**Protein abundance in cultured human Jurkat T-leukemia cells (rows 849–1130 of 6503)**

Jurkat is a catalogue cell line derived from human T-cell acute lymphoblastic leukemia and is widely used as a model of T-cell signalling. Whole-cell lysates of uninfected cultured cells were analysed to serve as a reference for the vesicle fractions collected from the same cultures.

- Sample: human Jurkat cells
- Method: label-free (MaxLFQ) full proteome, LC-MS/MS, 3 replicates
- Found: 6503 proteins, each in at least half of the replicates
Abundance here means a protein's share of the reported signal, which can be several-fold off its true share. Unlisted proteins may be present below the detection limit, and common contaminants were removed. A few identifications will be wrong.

gene name	amount (%)	seen in
DNAJC9	0.021	3/3
PSMC3	0.021	3/3
FMNL2	0.021	3/3
EDC4	0.021	3/3
MT-CO2	0.021	3/3
GNB4	0.021	3/3
KIFC1	0.021	3/3
PLIN3	0.021	3/3
ECHS1	0.021	3/3
ACADM	0.021	3/3
HAT1	0.021	3/3
TRIP13	0.021	3/3
ATP6V1A	0.021	3/3
RBM4	0.021	3/3
SON	0.021	3/3
TECR	0.021	3/3
UPF1	0.021	3/3
RFC4	0.021	3/3
SUCLA2	0.021	3/3
NUCB2	0.021	3/3
ZNF207	0.021	3/3
NIPSNAP1	0.021	3/3
NNT	0.021	3/3
DCTN2	0.021	3/3
SART1	0.021	3/3
IARS2	0.021	3/3
TTLL12	0.02	3/3
ARHGAP1	0.02	3/3
CLTA	0.02	3/3
HARS1	0.02	3/3
DSG2	0.02	3/3
SLC25A1	0.02	3/3
ARPC4	0.02	3/3
OLA1	0.02	3/3
CDC5L	0.02	3/3
MAD2L1	0.02	3/3
RPS15	0.02	3/3
OAT	0.02	3/3
PITPNB	0.02	3/3
SACM1L	0.02	3/3
NUP155	0.02	3/3
VPS13C	0.02	3/3
CUL4A	0.02	3/3
EXOSC10	0.02	3/3
DHCR7	0.02	3/3
ACSF3	0.02	3/3
THYN1	0.02	3/3
ACOX1	0.02	3/3
PGLS	0.02	3/3
PPP5C	0.02	3/3
RFC2	0.02	3/3
HLA-A	0.02	3/3
PSPC1	0.02	3/3
PMPCB	0.02	3/3
PHF5A	0.02	3/3
MTHFD2	0.02	3/3
UQCRFS1/UQCRFS1P1	0.02	3/3
XPOT	0.02	3/3
HMGN5	0.02	3/3
GFM1	0.02	3/3
GOT1	0.02	3/3
SSR4	0.02	3/3
PRKAR1A	0.02	3/3
THEMIS	0.02	3/3
ABRACL	0.019	3/3
COX17	0.019	3/3
ESYT2	0.019	3/3
TYMS	0.019	3/3
SNRNP40	0.019	3/3
NSF	0.019	3/3
ELOB	0.019	3/3
SNW1	0.019	3/3
COX6C	0.019	3/3
CDK6	0.019	3/3
RPA3	0.019	3/3
FTSJ3	0.019	3/3
CHMP4B	0.019	3/3
EBP	0.019	3/3
SYMPK	0.019	3/3
SUMO1	0.019	3/3
PMPCA	0.019	3/3
TIPRL	0.019	3/3
KPNA3	0.019	3/3
YTHDF2	0.019	3/3
FANCI	0.019	3/3
SEC22B	0.019	3/3
GRPEL1	0.019	3/3
PSMB8	0.019	3/3
HOMER1	0.019	3/3
ATP2A3	0.019	3/3
EIF2A	0.019	3/3
MDN1	0.019	3/3
NUP205	0.019	3/3
SH2D1A	0.019	3/3
TOMM70	0.019	3/3
PRPS1	0.019	3/3
ACADVL	0.019	3/3
CD3E	0.019	3/3
SF3A2	0.018	3/3
NCAPH	0.018	3/3
MAT2B	0.018	3/3
METAP1	0.018	3/3
TOP2B	0.018	3/3
TMED10	0.018	3/3
RAB8B	0.018	3/3
MTHFD1L	0.018	3/3
ACACA	0.018	3/3
LSM8	0.018	3/3
DDX42	0.018	3/3
SDHB	0.018	3/3
RRP1B	0.018	3/3
XRN2	0.018	3/3
EBNA1BP2	0.018	3/3
STAT1	0.018	3/3
RNF20	0.018	3/3
IKZF1	0.018	3/3
LETM1	0.018	3/3
GET3	0.018	3/3
DTYMK	0.018	3/3
AK2	0.018	3/3
LSM6	0.018	3/3
RBM25	0.018	3/3
DDX23	0.018	3/3
ACTL6A	0.018	3/3
PRPF40A	0.018	3/3
ARHGAP15	0.018	3/3
HAGH	0.018	3/3
RPL36	0.018	3/3
PRPF31	0.018	3/3
PLEC	0.018	3/3
VAV1	0.018	3/3
RIF1	0.018	3/3
SNRPC	0.018	3/3
IDH1	0.018	3/3
EIF4E	0.018	3/3
AIMP2	0.018	3/3
DLAT	0.018	3/3
AGPS	0.018	3/3
PDCD11	0.018	3/3
NAA10	0.018	3/3
ABCF1	0.018	3/3
AGL	0.018	3/3
CAPN1	0.017	3/3
MAPK1	0.017	3/3
RFC5	0.017	3/3
GNL3	0.017	3/3
HMG20A	0.017	3/3
U2SURP	0.017	3/3
DRG1	0.017	3/3
AIMP1	0.017	3/3
SUPT5H	0.017	3/3
NUP54	0.017	3/3
POLR2H	0.017	3/3
RFC3	0.017	3/3
CNN2	0.017	3/3
B2M	0.017	3/3
NOMO1	0.017	3/3
MRTO4	0.017	3/3
AKR1A1	0.017	3/3
PLAA	0.017	3/3
ADSS2	0.017	3/3
TSN	0.017	3/3
ATP5F1D	0.017	3/3
PEPD	0.017	3/3
GDI1	0.017	3/3
EVL	0.017	3/3
NDUFS1	0.017	3/3
PPP6C	0.017	3/3
NCBP1	0.017	3/3
STK26	0.017	3/3
CISD1	0.017	3/3
GNPDA1	0.017	3/3
CARHSP1	0.017	3/3
CAT	0.017	3/3
SPG11	0.017	3/3
PDHA1	0.017	3/3
SUCLG1	0.017	3/3
ACP1	0.017	3/3
FKBP8	0.017	3/3
CORO1C	0.017	3/3
AKR7A2	0.017	3/3
CMPK1	0.017	3/3
PPP1R12A	0.017	3/3
SNX2	0.017	3/3
EFHD2	0.017	3/3
CYFIP2	0.017	3/3
PDCD4	0.016	3/3
FAU	0.016	3/3
RRBP1	0.016	3/3
APMAP	0.016	3/3
LIG3	0.016	3/3
PES1	0.016	3/3
PCM1	0.016	3/3
APIP	0.016	3/3
EIF3G	0.016	3/3
PAPSS1	0.016	3/3
TMX1	0.016	3/3
ZNF638	0.016	3/3
SMARCE1	0.016	3/3
SRPK1	0.016	3/3
NPEPPS	0.016	3/3
FAM120A	0.016	3/3
PNPT1	0.016	3/3
CD47	0.016	3/3
RBM28	0.016	3/3
SUCLG2	0.016	3/3
LYAR	0.016	3/3
NSDHL	0.016	3/3
PGAM5	0.016	3/3
NUTF2	0.016	3/3
TBL3	0.016	3/3
TOMM40	0.016	3/3
RAD23B	0.016	3/3
EIF2B1	0.016	3/3
NUP153	0.016	3/3
POLR2B	0.016	3/3
ZC3H11A	0.016	3/3
HMOX2	0.016	3/3
CDC73	0.016	3/3
VPS29	0.016	3/3
CYBRD1	0.016	2/3
THOP1	0.016	3/3
PCMT1	0.016	3/3
LSM2	0.016	3/3
JPT1	0.016	3/3
PSMD14	0.016	3/3
GATAD2A	0.016	3/3
FXR1	0.016	3/3
DYNC1LI1	0.016	3/3
HDLBP	0.016	3/3
MAP2K2	0.016	3/3
LONP1	0.016	3/3
HNRNPUL2	0.016	3/3
PDAP1	0.016	3/3
RBM3	0.016	3/3
HSPA14	0.016	3/3
ITGB2	0.016	3/3
CIAPIN1	0.015	3/3
ARPC5	0.015	3/3
COPS2	0.015	3/3
PBRM1	0.015	3/3
TIMM44	0.015	3/3
CPSF3	0.015	3/3
SF3B4	0.015	3/3
TPX2	0.015	3/3
WARS1	0.015	3/3
ESYT1	0.015	3/3
TMEM33	0.015	3/3
RAB5C	0.015	3/3
H2AC21	0.015	3/3
FLII	0.015	3/3
EEF1E1	0.015	3/3
UAP1	0.015	3/3
GSS	0.015	3/3
CSNK2B	0.015	3/3
RCSD1	0.015	3/3
ABCF2	0.015	3/3
TIMM13	0.015	3/3
VPS4A	0.015	3/3
SLTM	0.015	3/3
NUP98	0.015	3/3
IMPA1	0.015	3/3
NUDT1	0.015	3/3
OSBP	0.015	3/3
NRDC	0.015	3/3
TMOD3	0.015	3/3
PFKL	0.015	3/3
DENR	0.015	3/3
PRPF3	0.015	3/3
DIS3	0.015	3/3
CTDP1	0.015	3/3
ARPC3	0.015	3/3
CCAR1	0.015	3/3
KIF2A	0.015	3/3
HSPA1A/HSPA1B	0.015	3/3
PYGB	0.015	3/3
PRKAG1	0.015	3/3
ENSA	0.015	3/3
CPSF7	0.015	3/3
PLPBP	0.015	3/3
PLCG1	0.015	3/3
BLVRA	0.015	3/3